# Proteins released into serum-free medium by human A549 lung adenocarcinoma cells

A549 is a human lung adenocarcinoma cell line with features of alveolar and airway epithelium, widely used to study epithelial to mesenchymal transition. The cells were grown in serum-containing medium, then kept for 48 hours in serum-free medium without added growth factors. Proteins released into the medium were precipitated with ethanol and identified by mass spectrometry. This untreated control comes from a study comparing the effects of TGFβ and EGF on these cells.

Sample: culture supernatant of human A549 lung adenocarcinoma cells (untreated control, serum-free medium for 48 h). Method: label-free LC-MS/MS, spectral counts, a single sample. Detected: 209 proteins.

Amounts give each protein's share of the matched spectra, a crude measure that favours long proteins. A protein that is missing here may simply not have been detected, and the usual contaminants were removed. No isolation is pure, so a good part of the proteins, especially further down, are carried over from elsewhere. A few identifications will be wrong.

{"gene_name": "FN1", "accession": "P02751", "abundance (ppm)": 47000, "known_location": "secreted and extracellular space"}
{"gene_name": "HSPG2", "accession": "P98160", "abundance (ppm)": 38000, "known_location": "secreted and extracellular space"}
{"gene_name": "MUC5AC", "accession": "P98088", "abundance (ppm)": 30000, "known_location": "secreted"}
{"gene_name": "MUC5B", "accession": "Q9HC84", "abundance (ppm)": 29000, "known_location": "secreted"}
{"gene_name": "LAMA5", "accession": "O15230", "abundance (ppm)": 28000, "known_location": "secreted and extracellular space"}
{"gene_name": "AGRN", "accession": "O00468", "abundance (ppm)": 25000, "known_location": "secreted and extracellular space"}
{"gene_name": "NUCB1", "accession": "Q02818", "abundance (ppm)": 20000, "known_location": "Golgi and cytoplasm"}
{"gene_name": "FCGBP", "accession": "Q9Y6R7", "abundance (ppm)": 20000, "known_location": "secreted"}
{"gene_name": "LAMB1", "accession": "P07942", "abundance (ppm)": 20000, "known_location": "secreted and extracellular space"}
{"gene_name": "LAMC1", "accession": "P11047", "abundance (ppm)": 18000, "known_location": "secreted and extracellular space"}
{"gene_name": "THBS1", "accession": "P07996", "abundance (ppm)": 16000, "known_location": "secreted and cell surface"}
{"gene_name": "CFH", "accession": "P08603", "abundance (ppm)": 14000, "known_location": "secreted"}
{"gene_name": "PSAP", "accession": "P07602", "abundance (ppm)": 12000, "known_location": "lysosome and secreted"}
{"gene_name": "CLU", "accession": "P10909", "abundance (ppm)": 12000, "known_location": "secreted and cytoplasm"}
{"gene_name": "TGFBI", "accession": "Q15582", "abundance (ppm)": 11000, "known_location": "secreted and extracellular space"}
{"gene_name": "ACTB", "accession": "P60709", "abundance (ppm)": 10000, "known_location": "cytoplasm and cytoskeleton"}
{"gene_name": "SERPINE1", "accession": "P05121", "abundance (ppm)": 10000, "known_location": "secreted"}
{"gene_name": "ACTN4", "accession": "O43707", "abundance (ppm)": 9600, "known_location": "nucleus and cytoplasm"}
{"gene_name": "APP", "accession": "P05067", "abundance (ppm)": 9100, "known_location": "cell membrane and membrane"}
{"gene_name": "IGFBP4", "accession": "P22692", "abundance (ppm)": 9100, "known_location": "secreted"}
{"gene_name": "VCAN", "accession": "P13611", "abundance (ppm)": 8700, "known_location": "secreted and extracellular space"}
{"gene_name": "ANXA2", "accession": "P07355", "abundance (ppm)": 8700, "known_location": "secreted and extracellular space"}
{"gene_name": "ALDH1A1", "accession": "P00352", "abundance (ppm)": 8300, "known_location": "cytoplasm and cytosol"}
{"gene_name": "CLSTN1", "accession": "O94985", "abundance (ppm)": 8300, "known_location": "postsynaptic cell membrane and endoplasmic reticulum"}
{"gene_name": "IGFBP2", "accession": "P18065", "abundance (ppm)": 8300, "known_location": "secreted"}
{"gene_name": "ANXA1", "accession": "P04083", "abundance (ppm)": 7900, "known_location": "nucleus and cytoplasm"}
{"gene_name": "AKR1B10", "accession": "O60218", "abundance (ppm)": 7900, "known_location": "lysosome and secreted"}
{"gene_name": "PKM", "accession": "P14618", "abundance (ppm)": 7500, "known_location": "cytoplasm and nucleus"}
{"gene_name": "HSPA8", "accession": "P11142", "abundance (ppm)": 7500, "known_location": "cytoplasm and melanosome"}
{"gene_name": "GOLM1", "accession": "Q8NBJ4", "abundance (ppm)": 7500, "known_location": "Golgi"}
{"gene_name": "FBLN1", "accession": "P23142", "abundance (ppm)": 7100, "known_location": "secreted and extracellular space"}
{"gene_name": "MATN2", "accession": "O00339", "abundance (ppm)": 6600, "known_location": "secreted"}
{"gene_name": "CTSD", "accession": "P07339", "abundance (ppm)": 6600, "known_location": "lysosome and melanosome"}
{"gene_name": "C1S", "accession": "P09871", "abundance (ppm)": 6200, "known_location": "secreted and cell surface"}
{"gene_name": "TKT", "accession": "P29401", "abundance (ppm)": 6200, "known_location": ""}
{"gene_name": "CFD", "accession": "P00746", "abundance (ppm)": 6200, "known_location": "secreted"}
{"gene_name": "CHGB", "accession": "P05060", "abundance (ppm)": 6200, "known_location": "secreted"}
{"gene_name": "C3", "accession": "P01024", "abundance (ppm)": 6200, "known_location": "secreted and cell surface"}
{"gene_name": "PCSK9", "accession": "Q8NBP7", "abundance (ppm)": 6200, "known_location": "cytoplasm and secreted"}
{"gene_name": "FLNA", "accession": "P21333", "abundance (ppm)": 5400, "known_location": "cytoplasm and cell cortex"}
{"gene_name": "PRDX1", "accession": "Q06830", "abundance (ppm)": 5400, "known_location": "cytoplasm and melanosome"}
{"gene_name": "LOXL2", "accession": "Q9Y4K0", "abundance (ppm)": 5400, "known_location": "secreted and extracellular space"}
{"gene_name": "GRN", "accession": "P28799", "abundance (ppm)": 5400, "known_location": "secreted and lysosome"}
{"gene_name": "COL7A1", "accession": "Q02388", "abundance (ppm)": 5000, "known_location": "secreted and extracellular space"}
{"gene_name": "FSTL1", "accession": "Q12841", "abundance (ppm)": 5000, "known_location": "secreted"}
{"gene_name": "IGFBP6", "accession": "P24592", "abundance (ppm)": 5000, "known_location": "secreted"}
{"gene_name": "IGFBP7", "accession": "Q16270", "abundance (ppm)": 5000, "known_location": "secreted"}
{"gene_name": "HSP90AA1", "accession": "P07900", "abundance (ppm)": 5000, "known_location": "nucleus and cytoplasm"}
{"gene_name": "QSOX1", "accession": "O00391", "abundance (ppm)": 5000, "known_location": "Golgi and secreted"}
{"gene_name": "LTBP3", "accession": "Q9NS15", "abundance (ppm)": 5000, "known_location": "secreted and extracellular space"}
{"gene_name": "CRIM1", "accession": "Q9NZV1", "abundance (ppm)": 4600, "known_location": "secreted and cell membrane"}
{"gene_name": "PDGFD", "accession": "Q9GZP0", "abundance (ppm)": 4600, "known_location": "secreted"}
{"gene_name": "APLP2", "accession": "Q06481", "abundance (ppm)": 4600, "known_location": "cell membrane and nucleus"}
{"gene_name": "DAG1", "accession": "Q14118", "abundance (ppm)": 4600, "known_location": "secreted and extracellular space"}
{"gene_name": "HSPA1A", "accession": "P0DMV8", "abundance (ppm)": 4600, "known_location": "cytoplasm and nucleus"}
{"gene_name": "YWHAZ", "accession": "P63104", "abundance (ppm)": 4600, "known_location": "cytoplasm and melanosome"}
{"gene_name": "LMAN2", "accession": "Q12907", "abundance (ppm)": 4200, "known_location": "endoplasmic reticulum and Golgi"}
{"gene_name": "TPI1", "accession": "P60174", "abundance (ppm)": 4200, "known_location": "cytoplasm"}
{"gene_name": "CP", "accession": "P00450", "abundance (ppm)": 4200, "known_location": "secreted"}
{"gene_name": "PAPPA", "accession": "Q13219", "abundance (ppm)": 4200, "known_location": "secreted"}
{"gene_name": "SERPINE2", "accession": "P07093", "abundance (ppm)": 4200, "known_location": "secreted and extracellular space"}
{"gene_name": "COL5A2", "accession": "P05997", "abundance (ppm)": 3700, "known_location": "secreted and extracellular space"}
{"gene_name": "SMOC1", "accession": "Q9H4F8", "abundance (ppm)": 3700, "known_location": "secreted and extracellular space"}
{"gene_name": "KRT18", "accession": "P05783", "abundance (ppm)": 3700, "known_location": "nucleus and cytoplasm"}
{"gene_name": "AKR1C1", "accession": "Q04828", "abundance (ppm)": 3700, "known_location": "cytoplasm and cytosol"}
{"gene_name": "TIMP2", "accession": "P16035", "abundance (ppm)": 3700, "known_location": "secreted"}
{"gene_name": "HSPA5", "accession": "P11021", "abundance (ppm)": 3700, "known_location": "endoplasmic reticulum and melanosome"}
{"gene_name": "COCH", "accession": "O43405", "abundance (ppm)": 3700, "known_location": "secreted and extracellular space"}
{"gene_name": "ENO1", "accession": "P06733", "abundance (ppm)": 3700, "known_location": "cytoplasm and cell membrane"}
{"gene_name": "FSTL4", "accession": "Q6MZW2", "abundance (ppm)": 3700, "known_location": "secreted"}
{"gene_name": "CNTN1", "accession": "Q12860", "abundance (ppm)": 3700, "known_location": "cell membrane"}
{"gene_name": "COL18A1", "accession": "P39060", "abundance (ppm)": 3700, "known_location": "secreted and extracellular space"}
{"gene_name": "CANT1", "accession": "Q8WVQ1", "abundance (ppm)": 3300, "known_location": "endoplasmic reticulum and Golgi"}
{"gene_name": "LGALS3BP", "accession": "Q08380", "abundance (ppm)": 3300, "known_location": "secreted and extracellular space"}
{"gene_name": "ADAM9", "accession": "Q13443", "abundance (ppm)": 3300, "known_location": "cell membrane and secreted"}
{"gene_name": "FSTL3", "accession": "O95633", "abundance (ppm)": 3300, "known_location": "secreted and nucleus"}
{"gene_name": "COL6A1", "accession": "P12109", "abundance (ppm)": 3300, "known_location": "secreted and extracellular space"}
{"gene_name": "CTSB", "accession": "P07858", "abundance (ppm)": 3300, "known_location": "lysosome and melanosome"}
{"gene_name": "PLAU", "accession": "P00749", "abundance (ppm)": 3300, "known_location": "secreted"}
{"gene_name": "PRSS23", "accession": "O95084", "abundance (ppm)": 3300, "known_location": "secreted"}
{"gene_name": "OLFML3", "accession": "Q9NRN5", "abundance (ppm)": 3300, "known_location": "secreted"}
{"gene_name": "PPIB", "accession": "P23284", "abundance (ppm)": 3300, "known_location": "virion and endoplasmic reticulum"}
{"gene_name": "EZR", "accession": "P15311", "abundance (ppm)": 3300, "known_location": "apical cell membrane and cell projection"}
{"gene_name": "MMP7", "accession": "P09237", "abundance (ppm)": 3300, "known_location": "secreted and extracellular space"}
{"gene_name": "ALDOA", "accession": "P04075", "abundance (ppm)": 3300, "known_location": "cytoplasm and myofibril"}
{"gene_name": "LMNA", "accession": "P02545", "abundance (ppm)": 3300, "known_location": "nucleus and nucleoplasm"}
{"gene_name": "ATRN", "accession": "O75882", "abundance (ppm)": 3300, "known_location": "cell membrane and secreted"}
{"gene_name": "P4HB", "accession": "P07237", "abundance (ppm)": 3300, "known_location": "endoplasmic reticulum and melanosome"}
{"gene_name": "KRT8", "accession": "P05787", "abundance (ppm)": 2900, "known_location": "cytoplasm and nucleus"}
{"gene_name": "CD109", "accession": "Q6YHK3", "abundance (ppm)": 2900, "known_location": "cell membrane"}
{"gene_name": "PROS1", "accession": "P07225", "abundance (ppm)": 2900, "known_location": "secreted"}
{"gene_name": "GAPDH", "accession": "P04406", "abundance (ppm)": 2900, "known_location": "cytoplasm and cytosol"}
{"gene_name": "IGFBP3", "accession": "P17936", "abundance (ppm)": 2900, "known_location": "secreted and nucleus"}
{"gene_name": "SLC39A10", "accession": "Q9ULF5", "abundance (ppm)": 2900, "known_location": "cell membrane and apical cell membrane"}
{"gene_name": "PLOD1", "accession": "Q02809", "abundance (ppm)": 2900, "known_location": "rough endoplasmic reticulum membrane"}
{"gene_name": "CTSL", "accession": "P07711", "abundance (ppm)": 2900, "known_location": "lysosome and apical cell membrane"}
{"gene_name": "CFL1", "accession": "P23528", "abundance (ppm)": 2900, "known_location": "nucleus and cytoplasm"}
{"gene_name": "PVR", "accession": "P15151", "abundance (ppm)": 2900, "known_location": "cell membrane and secreted"}
{"gene_name": "IGFBP1", "accession": "P08833", "abundance (ppm)": 2900, "known_location": "secreted"}
{"gene_name": "TIMP1", "accession": "P01033", "abundance (ppm)": 2900, "known_location": "secreted"}
{"gene_name": "BMP1", "accession": "P13497", "abundance (ppm)": 2900, "known_location": "Golgi and secreted"}
{"gene_name": "CTSC", "accession": "P53634", "abundance (ppm)": 2900, "known_location": "lysosome"}
{"gene_name": "SFRP1", "accession": "Q8N474", "abundance (ppm)": 2500, "known_location": "secreted"}
{"gene_name": "GPC1", "accession": "P35052", "abundance (ppm)": 2500, "known_location": "cell membrane and endosome"}
{"gene_name": "SPP1", "accession": "P10451", "abundance (ppm)": 2500, "known_location": "secreted"}
{"gene_name": "CST3", "accession": "P01034", "abundance (ppm)": 2500, "known_location": "secreted"}
{"gene_name": "GGH", "accession": "Q92820", "abundance (ppm)": 2500, "known_location": "secreted and extracellular space"}
{"gene_name": "B4GALT4", "accession": "O60513", "abundance (ppm)": 2500, "known_location": "Golgi and secreted"}
{"gene_name": "PPIA", "accession": "P62937", "abundance (ppm)": 2500, "known_location": "cytoplasm and secreted"}
{"gene_name": "SLC3A2", "accession": "P08195", "abundance (ppm)": 2500, "known_location": "apical cell membrane and cell membrane"}
{"gene_name": "SVEP1", "accession": "Q4LDE5", "abundance (ppm)": 2500, "known_location": "secreted and nucleus"}
{"gene_name": "CTSZ", "accession": "Q9UBR2", "abundance (ppm)": 2500, "known_location": "lysosome"}
{"gene_name": "CA12", "accession": "O43570", "abundance (ppm)": 2500, "known_location": "membrane and cell membrane"}
{"gene_name": "TGFB1", "accession": "P01137", "abundance (ppm)": 2500, "known_location": "secreted and extracellular space"}
{"gene_name": "VCP", "accession": "P55072", "abundance (ppm)": 2500, "known_location": "cytoplasm and cytosol"}
{"gene_name": "PGK1", "accession": "P00558", "abundance (ppm)": 2500, "known_location": "cytoplasm and cytosol"}
{"gene_name": "CDH2", "accession": "P19022", "abundance (ppm)": 2500, "known_location": "cell membrane and sarcolemma"}
{"gene_name": "LCN2", "accession": "P80188", "abundance (ppm)": 2100, "known_location": "secreted and cytoplasmic granule lumen"}
{"gene_name": "B4GALT1", "accession": "P15291", "abundance (ppm)": 2100, "known_location": "Golgi and cell membrane"}
{"gene_name": "SDF4", "accession": "Q9BRK5", "abundance (ppm)": 2100, "known_location": "Golgi and cytoplasm"}
{"gene_name": "GCNT3", "accession": "O95395", "abundance (ppm)": 2100, "known_location": "Golgi"}
{"gene_name": "SDCBP", "accession": "O00560", "abundance (ppm)": 2100, "known_location": "cell junction and focal adhesion"}
{"gene_name": "YWHAE", "accession": "P62258", "abundance (ppm)": 2100, "known_location": "nucleus and cytoplasm"}
{"gene_name": "GSN", "accession": "P06396", "abundance (ppm)": 2100, "known_location": "cytoplasm and cytoskeleton"}
{"gene_name": "NTS", "accession": "P30990", "abundance (ppm)": 2100, "known_location": "secreted and cytoplasmic vesicle"}
{"gene_name": "RNASE4", "accession": "P34096", "abundance (ppm)": 2100, "known_location": "secreted"}
{"gene_name": "UCHL1", "accession": "P09936", "abundance (ppm)": 2100, "known_location": "cytoplasm and endoplasmic reticulum"}
{"gene_name": "NRP1", "accession": "O14786", "abundance (ppm)": 2100, "known_location": "secreted and mitochondrion"}
{"gene_name": "PCSK1N", "accession": "Q9UHG2", "abundance (ppm)": 2100, "known_location": "secreted and Golgi"}
{"gene_name": "C4A", "accession": "P0C0L4", "abundance (ppm)": 2100, "known_location": "secreted and synapse"}
{"gene_name": "CALU", "accession": "O43852", "abundance (ppm)": 2100, "known_location": "endoplasmic reticulum and Golgi"}
{"gene_name": "CLIC1", "accession": "O00299", "abundance (ppm)": 2100, "known_location": "nucleus and cytoplasm"}
{"gene_name": "LGMN", "accession": "Q99538", "abundance (ppm)": 2100, "known_location": "lysosome"}
{"gene_name": "HSP90AB1", "accession": "P08238", "abundance (ppm)": 2100, "known_location": "cytoplasm and melanosome"}
{"gene_name": "LDHA", "accession": "P00338", "abundance (ppm)": 2100, "known_location": "cytoplasm"}
{"gene_name": "LDHB", "accession": "P07195", "abundance (ppm)": 2100, "known_location": "cytoplasm and mitochondrion"}
{"gene_name": "PTPRF", "accession": "P10586", "abundance (ppm)": 2100, "known_location": "membrane"}
{"gene_name": "THBS4", "accession": "P35443", "abundance (ppm)": 2100, "known_location": "endoplasmic reticulum and sarcoplasmic reticulum"}
{"gene_name": "GALNT10", "accession": "Q86SR1", "abundance (ppm)": 2100, "known_location": "Golgi"}
{"gene_name": "NRCAM", "accession": "Q92823", "abundance (ppm)": 2100, "known_location": "cell membrane and cell projection"}
{"gene_name": "CLEC3B", "accession": "P05452", "abundance (ppm)": 1700, "known_location": "secreted"}
{"gene_name": "FAM3C", "accession": "Q92520", "abundance (ppm)": 1700, "known_location": "secreted and cytoplasmic vesicle"}
{"gene_name": "TLN1", "accession": "Q9Y490", "abundance (ppm)": 1700, "known_location": "cell projection and ruffle membrane"}
{"gene_name": "FRAS1", "accession": "Q86XX4", "abundance (ppm)": 1700, "known_location": "cell membrane"}
{"gene_name": "COL1A1", "accession": "P02452", "abundance (ppm)": 1700, "known_location": "secreted and extracellular space"}
{"gene_name": "SEMA3B", "accession": "Q13214", "abundance (ppm)": 1700, "known_location": "secreted and endoplasmic reticulum"}
{"gene_name": "PGAM1", "accession": "P18669", "abundance (ppm)": 1700, "known_location": ""}
{"gene_name": "TAGLN2", "accession": "P37802", "abundance (ppm)": 1700, "known_location": ""}
{"gene_name": "CXCL5", "accession": "P42830", "abundance (ppm)": 1700, "known_location": "secreted"}
{"gene_name": "ATP6AP1", "accession": "Q15904", "abundance (ppm)": 1700, "known_location": "endoplasmic reticulum and cytoplasmic vesicle"}
{"gene_name": "TSKU", "accession": "Q8WUA8", "abundance (ppm)": 1700, "known_location": "secreted"}
{"gene_name": "STC2", "accession": "O76061", "abundance (ppm)": 1700, "known_location": "secreted"}
{"gene_name": "H3-7", "accession": "Q5TEC6", "abundance (ppm)": 1700, "known_location": "nucleus and chromosome"}
{"gene_name": "RTN4RL2", "accession": "Q86UN3", "abundance (ppm)": 1700, "known_location": "cell membrane and membrane raft"}
{"gene_name": "NEO1", "accession": "Q92859", "abundance (ppm)": 1700, "known_location": "cell membrane"}
{"gene_name": "ECM1", "accession": "Q16610", "abundance (ppm)": 1700, "known_location": "secreted and extracellular space"}
{"gene_name": "GNS", "accession": "P15586", "abundance (ppm)": 1700, "known_location": "lysosome"}
{"gene_name": "FAT1", "accession": "Q14517", "abundance (ppm)": 1700, "known_location": "cell membrane and nucleus"}
{"gene_name": "ATP6AP2", "accession": "O75787", "abundance (ppm)": 1700, "known_location": "endoplasmic reticulum and lysosome"}
{"gene_name": "ALDH3A1", "accession": "P30838", "abundance (ppm)": 1700, "known_location": "cytoplasm"}
{"gene_name": "C1R", "accession": "P00736", "abundance (ppm)": 1700, "known_location": "secreted and cell surface"}
{"gene_name": "INHBB", "accession": "P09529", "abundance (ppm)": 1700, "known_location": "secreted"}
{"gene_name": "SRGN", "accession": "P10124", "abundance (ppm)": 1700, "known_location": "cytoplasmic granule and cytolytic granule"}
{"gene_name": "EEF2", "accession": "P13639", "abundance (ppm)": 1700, "known_location": "cytoplasm and nucleus"}
{"gene_name": "P0DOX5", "accession": "P0DOX5", "abundance (ppm)": 1700, "known_location": "secreted and cell membrane"}
{"gene_name": "VCL", "accession": "P18206", "abundance (ppm)": 1700, "known_location": "cell membrane and cell junction"}
{"gene_name": "PGD", "accession": "P52209", "abundance (ppm)": 1700, "known_location": "cytoplasm"}
{"gene_name": "TGFB2", "accession": "P61812", "abundance (ppm)": 1700, "known_location": "secreted and extracellular space"}
{"gene_name": "H4C1", "accession": "P62805", "abundance (ppm)": 1700, "known_location": "nucleus and chromosome"}
{"gene_name": "NUCB2", "accession": "P80303", "abundance (ppm)": 1700, "known_location": "Golgi and membrane"}
{"gene_name": "GALNT2", "accession": "Q10471", "abundance (ppm)": 1700, "known_location": "Golgi and secreted"}
{"gene_name": "EFEMP1", "accession": "Q12805", "abundance (ppm)": 1700, "known_location": "secreted and extracellular space"}
{"gene_name": "HTRA1", "accession": "Q92743", "abundance (ppm)": 1200, "known_location": "cell membrane and secreted"}
{"gene_name": "HABP2", "accession": "Q14520", "abundance (ppm)": 1200, "known_location": "secreted"}
{"gene_name": "PLEC", "accession": "Q15149", "abundance (ppm)": 1200, "known_location": "cytoplasm and cytoskeleton"}
{"gene_name": "PTPRK", "accession": "Q15262", "abundance (ppm)": 1200, "known_location": "cell junction and adherens junction"}
{"gene_name": "CCDC80", "accession": "Q76M96", "abundance (ppm)": 1200, "known_location": "secreted and extracellular space"}
{"gene_name": "ADGRG6", "accession": "Q86SQ4", "abundance (ppm)": 1200, "known_location": "cell membrane"}
{"gene_name": "PDCD6IP", "accession": "Q8WUM4", "abundance (ppm)": 1200, "known_location": "cytoplasm and cytosol"}
{"gene_name": "GAA", "accession": "P10253", "abundance (ppm)": 1200, "known_location": "lysosome"}
{"gene_name": "SEMA3C", "accession": "Q99985", "abundance (ppm)": 1200, "known_location": "secreted"}
{"gene_name": "DKK3", "accession": "Q9UBP4", "abundance (ppm)": 1200, "known_location": "secreted"}
{"gene_name": "GNPTG", "accession": "Q9UJJ9", "abundance (ppm)": 1200, "known_location": "secreted and Golgi"}
{"gene_name": "PROCR", "accession": "Q9UNN8", "abundance (ppm)": 1200, "known_location": "membrane"}
{"gene_name": "S100A9", "accession": "P06702", "abundance (ppm)": 1200, "known_location": "secreted and cytoplasm"}
{"gene_name": "RAN", "accession": "P62826", "abundance (ppm)": 1200, "known_location": "nucleus and cytoplasm"}
{"gene_name": "BLVRB", "accession": "P30043", "abundance (ppm)": 1200, "known_location": "cytoplasm"}
{"gene_name": "INSL4", "accession": "Q14641", "abundance (ppm)": 1200, "known_location": "secreted"}
{"gene_name": "TPM4", "accession": "P67936", "abundance (ppm)": 1200, "known_location": "cytoplasm and cytoskeleton"}
{"gene_name": "G6PD", "accession": "P11413", "abundance (ppm)": 1200, "known_location": "cytoplasm and cytosol"}
{"gene_name": "LUM", "accession": "P51884", "abundance (ppm)": 1200, "known_location": "secreted and extracellular space"}
{"gene_name": "COL1A2", "accession": "P08123", "abundance (ppm)": 1200, "known_location": "secreted and extracellular space"}
{"gene_name": "YWHAQ", "accession": "P27348", "abundance (ppm)": 1200, "known_location": "cytoplasm"}
{"gene_name": "YWHAB", "accession": "P31946", "abundance (ppm)": 1200, "known_location": "cytoplasm and melanosome"}
{"gene_name": "ADAM10", "accession": "O14672", "abundance (ppm)": 1200, "known_location": "cell membrane and Golgi"}
{"gene_name": "B4GAT1", "accession": "O43505", "abundance (ppm)": 1200, "known_location": "Golgi"}
{"gene_name": "FLNB", "accession": "O75369", "abundance (ppm)": 1200, "known_location": "cytoplasm and cell cortex"}
{"gene_name": "TUBB", "accession": "P07437", "abundance (ppm)": 1200, "known_location": "cytoplasm and cytoskeleton"}
{"gene_name": "PFN1", "accession": "P07737", "abundance (ppm)": 1200, "known_location": "cytoplasm and cytoskeleton"}
{"gene_name": "COL4A2", "accession": "P08572", "abundance (ppm)": 1200, "known_location": "secreted and extracellular space"}
{"gene_name": "HSPA13", "accession": "P48723", "abundance (ppm)": 1200, "known_location": "microsome and endoplasmic reticulum"}
{"gene_name": "MET", "accession": "P08581", "abundance (ppm)": 1200, "known_location": "membrane and secreted"}
{"gene_name": "GSTP1", "accession": "P09211", "abundance (ppm)": 1200, "known_location": "cytoplasm and mitochondrion"}
{"gene_name": "HNRNPA1", "accession": "P09651", "abundance (ppm)": 1200, "known_location": "nucleus and cytoplasm"}
{"gene_name": "PDIA4", "accession": "P13667", "abundance (ppm)": 1200, "known_location": "endoplasmic reticulum and melanosome"}
{"gene_name": "PDIA3", "accession": "P30101", "abundance (ppm)": 1200, "known_location": "endoplasmic reticulum and melanosome"}
{"gene_name": "AXL", "accession": "P30530", "abundance (ppm)": 1200, "known_location": "cell membrane"}
{"gene_name": "TALDO1", "accession": "P37837", "abundance (ppm)": 1200, "known_location": "nucleus and cytoplasm"}
{"gene_name": "TUBA1A", "accession": "Q71U36", "abundance (ppm)": 1200, "known_location": "cytoplasm and cytoskeleton"}

Basement membrane and extracellular matrix components lead the list, including fibronectin, perlecan (HSPG2), agrin and laminin chains, together with the gel-forming mucins MUC5AC and MUC5B, which fits the airway epithelial character of the line. Complement factors such as factor H, C3, C1s and factor D are most likely made and secreted by the cells themselves, since the medium was serum-free for the 48 hours of collection, although some carryover from the earlier serum-containing medium cannot be fully excluded. Cytoplasmic proteins such as actin, pyruvate kinase and HSC70 most likely come from dead or leaking cells and not from active secretion. Values are each protein's share of the sample's spectral counts, not absolute amounts.